**wsp1 Actin-binding protein wsp1 in Schizosaccharomyces pombe**

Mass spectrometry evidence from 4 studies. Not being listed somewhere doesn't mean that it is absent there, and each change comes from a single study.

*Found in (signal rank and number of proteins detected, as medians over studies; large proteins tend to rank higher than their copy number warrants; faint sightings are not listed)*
  cultured cells; no. 1400 of 3000 (2 studies, 1300 to 1500)

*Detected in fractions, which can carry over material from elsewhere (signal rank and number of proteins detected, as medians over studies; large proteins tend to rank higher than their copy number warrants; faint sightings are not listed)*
  cultured cells, culture medium; no. 680 of 2800 (1 study)

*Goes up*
  fission yeast p41-nmt1:slp1 cells grown in EMM; thiamine (4 h, slp1 repression) vs 0 h: 1.5x (n=4)
  fission yeast p41-nmt1:slp1 cells grown in EMM; thiamine (5 h, slp1 repression) vs 0 h: 1.5x (n=4)